== Sus scrofa Phosphatidylinositol transfer protein alpha (PITPNA) ==

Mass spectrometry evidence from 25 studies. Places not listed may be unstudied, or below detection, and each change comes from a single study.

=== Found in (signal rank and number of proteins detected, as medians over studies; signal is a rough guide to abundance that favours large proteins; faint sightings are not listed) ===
  fermented sausage (Sus scrofa with Lactococcus lactis) — no. 320 of 1900 (1 study)
  cerebral cortex — no. 720 of 4600 (1 study)
  caudate nucleus — no. 890 of 5100 (1 study)
  jejunum — no. 800 of 3500 (1 study)
  sperm — no. 590 of 1500 (2 studies, 560 to 620)
  distal colon — no. 920 of 3200 (1 study)
  sperm — no. 680 of 1700 (1 study)
  endometrium — no. 1200 of 5100 (1 study)
  proximal colon — no. 1000 of 3500 (1 study)
  cecum — no. 1100 of 3500 (1 study)
  lung — no. 1200 of 4200 (2 studies)
  ileum — no. 1100 of 3300 (1 study)
  lung — no. 1400 of 4600 (1 study)
  jejunum — no. 740 of 1300 (1 study)
  left ventricle — no. 1500 of 5000 (1 study)
  right ventricle — no. 1500 of 5000 (1 study)
  breast — no. 970 of 2200 (1 study)
  jejunum (Sus scrofa domesticus with Porcine epidemic diarrhea virus) — no. 740 of 1300 (1 study)
  stomach pylorus — no. 1200 of 3000 (1 study)
  right atrium — no. 1500 of 5200 (1 study)
  left atrium — no. 1600 of 5200 (1 study)
  duodenum — no. 1300 of 3500 (1 study)
  airway leukocytes — no. 1100 of 2400 (1 study)
  longissimus dorsi muscle — no. 1700 of 5100 (1 study)
  heart left ventricle — no. 1500 of 3500 (1 study)
  kidney — no. 1400 of 3300 (1 study)
  pituitary gland — no. 2100 of 6400 (1 study)
  lung lower lobe — no. 1500 of 3200 (1 study)
  lung upper lobe — no. 1500 of 2900 (1 study)
  liver — no. 2100 of 5600 (1 study)
  pancreas — no. 2400 of 6900 (1 study)
  skeletal muscle — no. 1800 of 3000 (1 study)
  peripheral blood mononuclear cells — no. 1700 of 2800 (1 study)
  pancreatic ductal organoids — no. 3100 of 8300 (1 study)
  anterior pituitary cells — no. 2800 of 6400 (1 study)

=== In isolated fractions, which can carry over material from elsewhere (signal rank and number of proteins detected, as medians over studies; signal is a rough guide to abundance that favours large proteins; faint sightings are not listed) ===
  seminal plasma, extracellular vesicles — no. 440 of 1700 (1 study)

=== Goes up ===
  6 months vs 0 months old, large-body Lijiang pigs — longissimus dorsi muscle of large-body Lijiang pigs — 2.3-fold (n=3)
  6 months vs 0 months old, small-body Lijiang pigs — longissimus dorsi muscle of small-body Lijiang pigs — 2.6-fold (n=3)